# Trypanosoma cruzi Tc00.1047053509353.60 – Calmodulin, putative [Q4CWP2]

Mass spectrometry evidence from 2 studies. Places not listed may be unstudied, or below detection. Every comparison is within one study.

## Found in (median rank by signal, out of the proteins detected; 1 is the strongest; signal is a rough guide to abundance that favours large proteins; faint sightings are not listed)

- amastigotes | #750 of 4700 (1 study)
- trypomastigotes | #660 of 3400 (1 study)
- epimastigotes | #1000 of 7500 (1 study)
- cultured cells | #680 of 3200 (1 study)
- cultured cells (Trypanosoma cruzi with Rattus norvegicus) | #1500 of 3100 (1 study)

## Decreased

- amastigotes vs epimastigotes — Trypanosoma cruzi Sylvio X10 amastigotes purified from infected H9-C2 cardiomyocyte cultures vs Trypanosoma cruzi Sylvio X10 epimastigotes from axenic culture — 2.7-fold (n=4)